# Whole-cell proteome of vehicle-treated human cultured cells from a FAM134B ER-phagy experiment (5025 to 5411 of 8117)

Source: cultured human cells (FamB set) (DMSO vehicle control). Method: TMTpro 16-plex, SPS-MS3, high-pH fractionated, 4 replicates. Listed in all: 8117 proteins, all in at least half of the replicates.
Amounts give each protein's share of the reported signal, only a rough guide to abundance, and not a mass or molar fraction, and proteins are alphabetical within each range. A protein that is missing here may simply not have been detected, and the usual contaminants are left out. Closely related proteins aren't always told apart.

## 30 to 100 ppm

| gene | description |
| --- | --- |
| ABHD6 | Monoacylglycerol lipase ABHD6 |
| ACP2 | Lysosomal acid phosphatase |
| ACSS3 | Acyl-CoA synthetase short-chain family member 3, mitochondrial |
| AGAP1 | Arf-GAP with GTPase, ANK repeat and PH domain-containing protein 1 |
| AHCYL2 | Adenosylhomocysteinase 3 |
| ALDH16A1 | Aldehyde dehydrogenase family 16 member A1 |
| ALOX5 | Polyunsaturated fatty acid 5-lipoxygenase |
| ALS2 | Alsin |
| ANAPC16 | Anaphase-promoting complex subunit 16 |
| APOO | MICOS complex subunit MIC26 |
| APPL2 | DCC-interacting protein 13-beta |
| ARHGAP12 | Rho GTPase-activating protein 12 |
| ARHGAP19 | Rho GTPase-activating protein 19 |
| ARL15 | ADP-ribosylation factor-like protein 15 |
| ARL5A | ADP-ribosylation factor-like protein 5A |
| ARL6IP4 | ADP-ribosylation factor-like protein 6-interacting protein 4 |
| ARMC9 | LisH domain-containing protein ARMC9 |
| ARRB1 | Beta-arrestin-1 |
| ARRB2 | Beta-arrestin-2 |
| ATG101 | Autophagy-related protein 101 |
| ATL1 | Atlastin-1 |
| ATP6V0A2 | V-type proton ATPase 116 kDa subunit a 2 |
| BCAR1 | Breast cancer anti-estrogen resistance protein 1 |
| BCAS3 | BCAS3 microtubule associated cell migration factor |
| BCL9L | B-cell CLL/lymphoma 9-like protein |
| BET1 | BET1 homolog |
| BOLA2 | BolA-like protein 2 |
| BPIFB1 | BPI fold-containing family B member 1 |
| BRAF | Serine/threonine-protein kinase B-raf |
| BTBD1 | BTB/POZ domain-containing protein 1 |
| C1orf174 | UPF0688 protein C1orf174 |
| CAPN7 | Calpain-7 |
| CASP3 | Caspase-3 |
| CAV2 | Caveolin-2 |
| CBX4 | E3 SUMO-protein ligase CBX4 |
| CCDC77 | Coiled-coil domain-containing protein 77 |
| CCDC85C | Coiled-coil domain-containing protein 85C |
| CCND2 | G1/S-specific cyclin-D2 |
| CCNF | Cyclin-F |
| CCNY | Cyclin-Y |
| CDC25C | M-phase inducer phosphatase 3 |
| CDKN2AIPNL | CDKN2AIP N-terminal-like protein |
| CDO1 | Cysteine dioxygenase type 1 |
| CENPVL3 | Centromere protein V-like protein 3 |
| CEP162 | Centrosomal protein of 162 kDa |
| CEP350 | Centrosome-associated protein 350 |
| CEP41 | Centrosomal protein of 41 kDa |
| CEP44 | Centrosomal protein of 44 kDa |
| CFAP298 | Cilia- and flagella-associated protein 298 |
| CHEK2 | Serine/threonine-protein kinase Chk2 |
| CIZ1 | Cip1-interacting zinc finger protein |
| CLCN7 | H(+)/Cl(-) exchange transporter 7 |
| CNOT11 | CCR4-NOT transcription complex subunit 11 |
| COASY | Bifunctional coenzyme A synthase |
| COQ3 | Ubiquinone biosynthesis O-methyltransferase, mitochondrial |
| COX19 | Cytochrome c oxidase assembly protein COX19 |
| CREB5 | Cyclic AMP-responsive element-binding protein 5 |
| CRIM1 | Cysteine-rich motor neuron 1 protein |
| CRIPT | Cysteine-rich PDZ-binding protein |
| CTIF | CBP80/20-dependent translation initiation factor |
| CTSZ | Cathepsin Z |
| CUEDC2 | CUE domain-containing protein 2 |
| CUL9 | Cullin-9 |
| CZIB | CXXC motif containing zinc binding protein |
| DDX19B | ATP-dependent RNA helicase DDX19B |
| DECR2 | Peroxisomal 2,4-dienoyl-CoA reductase [(3E)-enoyl-CoA-producing] |
| DENND10 | DENN domain-containing protein 10 |
| DENND4C | DENN domain-containing protein 4C |
| DEPDC1 | DEP domain-containing protein 1A |
| DHRS1 | Dehydrogenase/reductase SDR family member 1 |
| DMAC2 | Distal membrane-arm assembly complex protein 2 |
| DMAC2L | ATP synthase subunit s, mitochondrial |
| DNAAF2 | Protein kintoun |
| DNAJB6 | DnaJ homolog subfamily B member 6 |
| DNAJC15 | DnaJ homolog subfamily C member 15 |
| DOK1 | Docking protein 1 |
| DPH1 | 2-(3-amino-3-carboxypropyl)histidine synthase subunit 1 |
| DR1 | Protein Dr1 |
| DYNC2I2 | Cytoplasmic dynein 2 intermediate chain 2 |
| DYSF | Dysferlin |
| EI24 | Etoposide-induced protein 2.4 homolog |
| ELMOD2 | ELMO domain-containing protein 2 |
| EMC10 | ER membrane protein complex subunit 10 |
| ENPP4 | Bis(5'-adenosyl)-triphosphatase ENPP4 |
| EPN1 | Epsin-1 |
| EPN2 | Epsin-2 |
| ESCO2 | N-acetyltransferase ESCO2 |
| ESS2 | Splicing factor ESS-2 homolog |
| FAM171A1 | Protein FAM171A1 |
| FAM177A1 | Protein FAM177A1 |
| FAM83G | Protein FAM83G |
| FASTKD3 | FAST kinase domain-containing protein 3, mitochondrial |
| FBLN1 | Fibulin-1 |
| FBXO11 | F-box only protein 11 |
| FOXP4 | Forkhead box protein P4 |
| FUCA1 | Tissue alpha-L-fucosidase |
| GALC | Galactocerebrosidase |
| GALK2 | N-acetylgalactosamine kinase |
| GAS2L3 | GAS2-like protein 3 |
| GCC1 | GRIP and coiled-coil domain-containing protein 1 |
| GHDC | GH3 domain-containing protein |
| GKAP1 | G kinase-anchoring protein 1 |
| GMNN | Geminin |
| GNAI1 | Guanine nucleotide-binding protein G(i) subunit alpha-1 |
| GNG5 | Guanine nucleotide-binding protein G(I)/G(S)/G(O) subunit gamma-5 |
| GPAM | Glycerol-3-phosphate acyltransferase 1, mitochondrial |
| GPSM2 | G-protein-signaling modulator 2 |
| GSTM3 | Glutathione S-transferase Mu 3 |
| H3C15 | Histone H3.2 |
| HACL1 | 2-hydroxyacyl-CoA lyase 1 |
| HDDC2 | 5'-deoxynucleotidase HDDC2 |
| HDGFL3 | Hepatoma-derived growth factor-related protein 3 |
| HELB | DNA helicase B |
| HPCAL4 | Hippocalcin-like protein 4 |
| IFI35 | Interferon-induced 35 kDa protein |
| IFRD2 | Interferon-related developmental regulator 2 |
| IL32 | Interleukin-32 |
| INPP5A | Inositol polyphosphate-5-phosphatase A |
| IQCB1 | IQ calmodulin-binding motif-containing protein 1 |
| ISG15 | Ubiquitin-like protein ISG15 |
| ITGA7 | Integrin alpha-7 |
| ITGB3 | Integrin beta-3 |
| JAGN1 | Protein jagunal homolog 1 |
| KANK1 | KN motif and ankyrin repeat domain-containing protein 1 |
| KDM6A | Lysine-specific demethylase 6A |
| KIAA2013 | Uncharacterized protein KIAA2013 |
| KIF18A | Kinesin-like protein KIF18A |
| KLHL12 | Kelch-like protein 12 |
| KLHL9 | Kelch-like protein 9 |
| L3MBTL3 | Lethal(3)malignant brain tumor-like protein 3 |
| LCMT1 | Leucine carboxyl methyltransferase 1 |
| LCP1 | Plastin-2 |
| LDB1 | LIM domain-binding protein 1 |
| LENG1 | Leukocyte receptor cluster member 1 |
| LETMD1 | LETM1 domain-containing protein 1 |
| LIMCH1 | LIM and calponin homology domains-containing protein 1 |
| LIMK2 | LIM domain kinase 2 |
| LIN54 | Protein lin-54 homolog |
| LLGL2 | LLGL scribble cell polarity complex component 2 |
| LRCH4 | Leucine-rich repeat and calponin homology domain-containing protein 4 |
| LTBR | Tumor necrosis factor receptor superfamily member 3 |
| LYRM7 | Complex III assembly factor LYRM7 |
| MAD2L1BP | MAD2L1-binding protein |
| MAP1LC3B | Microtubule-associated protein 1 light chain 3 beta |
| MARCHF5 | E3 ubiquitin-protein ligase MARCHF5 |
| MAU2 | MAU2 chromatid cohesion factor homolog |
| MCEE | Methylmalonyl-CoA epimerase, mitochondrial |
| MED13L | Mediator of RNA polymerase II transcription subunit 13-like |
| MED18 | Mediator of RNA polymerase II transcription subunit 18 |
| MED22 | Mediator of RNA polymerase II transcription subunit 22 |
| MEF2D | Myocyte-specific enhancer factor 2D |
| METTL15 | 12S rRNA N(4)-cytidine methyltransferase METTL15 |
| METTL5 | rRNA N(6)-adenosine-methyltransferase METTL5 |
| MFF | Mitochondrial fission factor |
| MLST8 | Target of rapamycin complex subunit LST8 |
| MMAB | Corrinoid adenosyltransferase MMAB |
| MMGT1 | ER membrane protein complex subunit 5 |
| MOSPD2 | Motile sperm domain-containing protein 2 |
| MPI | Mannose-6-phosphate isomerase |
| MRPS11 | Small ribosomal subunit protein uS11m |
| MRPS21 | Small ribosomal subunit protein bS21m |
| MRPS24 | Small ribosomal subunit protein uS3m |
| MT-ATP6 | ATP synthase F(0) complex subunit a |
| MTFP1 | Mitochondrial fission process protein 1 |
| MTHFR | Methylenetetrahydrofolate reductase (NADPH) |
| MTHFSD | Methenyltetrahydrofolate synthase domain-containing protein |
| MTMR9 | Myotubularin-related protein 9 |
| MTRF1L | Peptide chain release factor 1-like, mitochondrial |
| NAGLU | Alpha-N-acetylglucosaminidase |
| NCK2 | Cytoplasmic protein NCK2 |
| NDST1 | Bifunctional heparan sulfate N-deacetylase/N-sulfotransferase 1 |
| NDUFAB1 | Acyl carrier protein, mitochondrial |
| NDUFB8 | NADH dehydrogenase [ubiquinone] 1 beta subcomplex subunit 8, mitochondrial |
| NDUFS5 | NADH dehydrogenase [ubiquinone] iron-sulfur protein 5 |
| NDUFS7 | NADH dehydrogenase [ubiquinone] iron-sulfur protein 7, mitochondrial |
| NECTIN3 | Nectin-3 |
| NFASC | Neurofascin |
| NFATC2IP | NFATC2-interacting protein |
| NFKBIE | NF-kappa-B inhibitor epsilon |
| NGLY1 | Peptide-N(4)-(N-acetyl-beta-glucosaminyl)asparagine amidase |
| NME6 | Nucleoside diphosphate kinase 6 |
| NOTCH3 | Neurogenic locus notch homolog protein 3 |
| NPHP3 | Nephrocystin-3 |
| NPTN | Neuroplastin |
| NR2C2 | Nuclear receptor subfamily 2 group C member 2 |
| NRDE2 | Nuclear exosome regulator NRDE2 |
| NRF1 | Nuclear respiratory factor 1 |
| NTAQ1 | Protein N-terminal glutamine amidohydrolase |
| NUDT16 | U8 snoRNA-decapping enzyme |
| ORMDL2 | ORM1-like protein 2 |
| OSBP2 | Oxysterol-binding protein 2 |
| OSBPL5 | Oxysterol-binding protein-related protein 5 |
| OSGEP | tRNA N6-adenosine threonylcarbamoyltransferase |
| OTUD7B | OTU domain-containing protein 7B |
| PALD1 | Paladin |
| PAM | Peptidyl-glycine alpha-amidating monooxygenase |
| PATZ1 | POZ-, AT hook-, and zinc finger-containing protein 1 |
| PCGF5 | Polycomb group RING finger protein 5 |
| PDE2A | cGMP-dependent 3',5'-cyclic phosphodiesterase |
| PDXP | Chronophin |
| PEF1 | Peflin |
| PGM5 | Phosphoglucomutase-like protein 5 |
| PHKG2 | Phosphorylase b kinase gamma catalytic chain, liver/testis isoform |
| PHRF1 | PHD and RING finger domain-containing protein 1 |
| PHTF2 | Protein PHTF2 |
| PI4KB | Phosphatidylinositol 4-kinase beta |
| PIAS1 | E3 SUMO-protein ligase PIAS1 |
| PIP4K2B | Phosphatidylinositol 5-phosphate 4-kinase type-2 beta |
| POGLUT1 | Protein O-glucosyltransferase 1 |
| POLE4 | DNA polymerase epsilon subunit 4 |
| POLR2M | DNA-directed RNA polymerase II subunit GRINL1A |
| POLR3F | DNA-directed RNA polymerase III subunit RPC6 |
| POU2F1 | POU domain, class 2, transcription factor 1 |
| PPOX | Protoporphyrinogen oxidase |
| PPP2R5A | Serine/threonine-protein phosphatase 2A 56 kDa regulatory subunit alpha isoform |
| PRKAB1 | 5'-AMP-activated protein kinase subunit beta-1 |
| PRKD1 | Serine/threonine-protein kinase D1 |
| PRMT7 | Protein arginine N-methyltransferase 7 |
| PRR12 | Proline-rich protein 12 |
| PRUNE1 | Exopolyphosphatase PRUNE1 |
| PTGIS | Prostacyclin synthase |
| PTPMT1 | Phosphatidylglycerophosphatase and protein-tyrosine phosphatase 1 |
| PTPN14 | Tyrosine-protein phosphatase non-receptor type 14 |
| PTPRJ | Receptor-type tyrosine-protein phosphatase eta |
| RAB11A | Ras-related protein Rab-11A |
| RAB15 | Ras-related protein Rab-15 |
| RAB3A | Ras-related protein Rab-3A |
| RAB5B | Ras-related protein Rab-5B |
| RAPH1 | Ras-associated and pleckstrin homology domains-containing protein 1 |
| RASSF2 | Ras association domain-containing protein 2 |
| RBM45 | RNA-binding protein 45 |
| RBMXL1 | RNA binding motif protein, X-linked-like-1 |
| RBX1 | E3 ubiquitin-protein ligase RBX1 |
| REPIN1 | DNA-binding protein REPIN1 |
| RERE | Arginine-glutamic acid dipeptide repeats protein |
| RIOK3 | Serine/threonine-protein kinase RIO3 |
| RLIG1 | RNA ligase 1 |
| RNASEL | 2-5A-dependent ribonuclease |
| RPL22L1 | Ribosomal protein eL22-like |
| RRAS | Ras-related protein R-Ras |
| RSRC2 | Arginine/serine-rich coiled-coil protein 2 |
| RTN4RL2 | Reticulon-4 receptor-like 2 |
| RXRA | Retinoic acid receptor RXR-alpha |
| SAMD4A | Protein Smaug homolog 1 |
| SAMD4B | Protein Smaug homolog 2 |
| SAV1 | Protein salvador homolog 1 |
| SCAMP4 | Secretory carrier-associated membrane protein 4 |
| SCARF2 | Scavenger receptor class F member 2 |
| SCLT1 | Sodium channel and clathrin linker 1 |
| SCO1 | Protein SCO1 homolog, mitochondrial |
| SCO2 | Protein SCO2 homolog, mitochondrial |
| SDCBP | Syntenin-1 |
| SDHAF3 | Succinate dehydrogenase assembly factor 3, mitochondrial |
| SELENOF | Selenoprotein F |
| SELENOO | Protein adenylyltransferase SelO, mitochondrial |
| SELENOS | Selenoprotein S |
| SEPSECS | O-phosphoseryl-tRNA(Sec) selenium transferase |
| SERPINB8 | Serpin B8 |
| SH3PXD2A | SH3 and PX domain-containing protein 2A |
| SLC26A6 | Solute carrier family 26 member 6 |
| SLC2A3 | Solute carrier family 2, facilitated glucose transporter member 3 |
| SLC30A7 | Zinc transporter 7 |
| SLC35F6 | Solute carrier family 35 member F6 |
| SLC39A6 | Zinc transporter ZIP6 |
| SLC5A6 | Sodium-dependent multivitamin transporter |
| SLC7A11 | Cystine/glutamate transporter |
| SLX4 | Structure-specific endonuclease subunit SLX4 |
| SMAD2 | Mothers against decapentaplegic homolog 2 |
| SMPDL3B | Acid sphingomyelinase-like phosphodiesterase 3b |
| SNAPC1 | snRNA-activating protein complex subunit 1 |
| SNAPIN | SNARE-associated protein Snapin |
| SPCS3 | Signal peptidase complex subunit 3 |
| SPINDOC | Spindlin interactor and repressor of chromatin-binding protein |
| SSH3 | Protein phosphatase Slingshot homolog 3 |
| ST7 | Suppressor of tumorigenicity 7 protein |
| STARD7 | StAR-related lipid transfer protein 7, mitochondrial |
| STK24 | Serine/threonine-protein kinase 24 |
| STX17 | Syntaxin-17 |
| STXBP6 | Syntaxin-binding protein 6 |
| SUFU | Suppressor of fused homolog |
| SYT2 | Synaptotagmin-2 |
| TADA3 | Transcriptional adapter 3 |
| TAF1B | TATA box-binding protein-associated factor RNA polymerase I subunit B |
| TAF3 | Transcription initiation factor TFIID subunit 3 |
| TAMM41 | Phosphatidate cytidylyltransferase, mitochondrial |
| TARBP2 | RISC-loading complex subunit TARBP2 |
| TCIRG1 | V-type proton ATPase 116 kDa subunit a 3 |
| TDP1 | Tyrosyl-DNA phosphodiesterase 1 |
| TFAP4 | Transcription factor AP-4 |
| THEM6 | Protein THEM6 |
| THY1 | Thy-1 membrane glycoprotein |
| TIMP1 | Metalloproteinase inhibitor 1 |
| TINF2 | TERF1-interacting nuclear factor 2 |
| TJAP1 | Tight junction-associated protein 1 |
| TMCO1 | Calcium load-activated calcium channel |
| TMED8 | Protein TMED8 |
| TMEM147 | BOS complex subunit TMEM147 |
| TMEM184B | Transmembrane protein 184B |
| TMEM259 | Membralin |
| TMEM70 | Transmembrane protein 70, mitochondrial |
| TMX4 | Thioredoxin-related transmembrane protein 4 |
| TNRC6A | Trinucleotide repeat-containing gene 6A protein |
| TOR1A | Torsin-1A |
| TPBG | Trophoblast glycoprotein |
| TRADD | Tumor necrosis factor receptor type 1-associated DEATH domain protein |
| TRAPPC12 | Trafficking protein particle complex subunit 12 |
| TRAPPC13 | Trafficking protein particle complex subunit 13 |
| TRIM11 | E3 ubiquitin-protein ligase TRIM11 |
| TRIM37 | E3 ubiquitin-protein ligase TRIM37 |
| TRMT112 | Multifunctional methyltransferase subunit TRM112-like protein |
| TRUB1 | Pseudouridylate synthase TRUB1 |
| TSPAN14 | Tetraspanin-14 |
| TSPAN9 | Tetraspanin-9 |
| TSPO | Translocator protein |
| TSR3 | 18S rRNA aminocarboxypropyltransferase |
| TTC9C | Tetratricopeptide repeat protein 9C |
| TWSG1 | Twisted gastrulation protein homolog 1 |
| UBE2H | Ubiquitin-conjugating enzyme E2 H |
| UBE2J2 | Ubiquitin-conjugating enzyme E2 J2 |
| UBE2R2 | Ubiquitin-conjugating enzyme E2 R2 |
| UBE2V2 | Ubiquitin-conjugating enzyme E2 variant 2 |
| UBL7 | Ubiquitin-like protein 7 |
| UBR3 | E3 ubiquitin-protein ligase UBR3 |
| UNC119B | Protein unc-119 homolog B |
| UQCR10 | Cytochrome b-c1 complex subunit 9 |
| USP46 | Ubiquitin carboxyl-terminal hydrolase 46 |
| VGF | Neurosecretory protein VGF |
| VIPAS39 | Spermatogenesis-defective protein 39 homolog |
| VLDLR | Very low-density lipoprotein receptor |
| VPS25 | Vacuolar protein-sorting-associated protein 25 |
| VPS51 | Vacuolar protein sorting-associated protein 51 homolog |
| WASHC3 | WASH complex subunit 3 |
| WDR54 | WD repeat-containing protein 54 |
| WEE1 | Wee1-like protein kinase |
| WLS | Protein wntless homolog |
| WRAP53 | Telomerase Cajal body protein 1 |
| XPR1 | Solute carrier family 53 member 1 |
| YIF1A | Protein YIF1A |
| YIPF4 | Protein YIPF4 |
| ZCCHC3 | Zinc finger CCHC domain-containing protein 3 |
| ZEB1 | Zinc finger E-box-binding homeobox 1 |
| ZFP64 | Zinc finger protein 64 |
| ZFX | Zinc finger X-chromosomal protein |
| ZFYVE21 | Zinc finger FYVE domain-containing protein 21 |
| ZNF22 | Zinc finger protein 22 |
| ZNF593 | Zinc finger protein 593 |
| ZNF706 | Zinc finger protein 706 |
| ZNG1B | Zinc-regulated GTPase metalloprotein activator 1B |

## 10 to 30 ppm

| symbol | description |
| --- | --- |
| ADCY3 | Adenylate cyclase type 3 |
| AKAP5 | A-kinase anchor protein 5 |
| ANKRD27 | Ankyrin repeat domain-containing protein 27 |
| APPBP2 | Amyloid protein-binding protein 2 |
| C6orf89 | Bombesin receptor-activated protein C6orf89 |
| CCDC167 | Coiled-coil domain-containing protein 167 |
| CCNT2 | Cyclin-T2 |
| CLYBL | Citramalyl-CoA lyase, mitochondrial |
| CROCC | Rootletin |
| CROT | Peroxisomal carnitine O-octanoyltransferase |
| CYB561 | Transmembrane ascorbate-dependent reductase CYB561 |
| EIF1AD | Probable RNA-binding protein EIF1AD |
| IAH1 | Isoamyl acetate-hydrolyzing esterase 1 homolog |
| INPP5K | Inositol polyphosphate 5-phosphatase K |
| JCAD | Junctional cadherin 5-associated protein |
| KCTD3 | BTB/POZ domain-containing protein KCTD3 |
| MED9 | Mediator of RNA polymerase II transcription subunit 9 |
| MIF4GD | MIF4G domain-containing protein |
| MRPL57 | Large ribosomal subunit protein mL63 |
| MTFR1L | Mitochondrial fission regulator 1-like |
| OXR1 | Oxidation resistance protein 1 |
| PLAT | Tissue-type plasminogen activator |
| POLR2K | DNA-directed RNA polymerases I, II, and III subunit RPABC4 |
| PTBP3 | Polypyrimidine tract-binding protein 3 |
| QPCTL | Glutaminyl-peptide cyclotransferase-like protein |
| RABEPK | Rab9 effector protein with kelch motifs |
| RBBP9 | Serine hydrolase RBBP9 |
| RBCK1 | RanBP-type and C3HC4-type zinc finger-containing protein 1 |
| RHBDF2 | Inactive rhomboid protein 2 |
| SKA2 | Spindle and kinetochore-associated protein 2 |
| SP2 | Transcription factor Sp2 |
| TCEAL1 | Transcription elongation factor A protein-like 1 |
| TCF3 | Transcription factor E2-alpha |
| TIMM17A | Mitochondrial import inner membrane translocase subunit Tim17-A |
| TMEM63B | Mechanosensitive cation channel TMEM63B |
| UQCRH | Cytochrome b-c1 complex subunit 6, mitochondrial |
| ZBED5 | Zinc finger BED domain-containing protein 5 |
| ZBTB21 | Zinc finger and BTB domain-containing protein 21 |
| ZNF330 | Zinc finger protein 330 |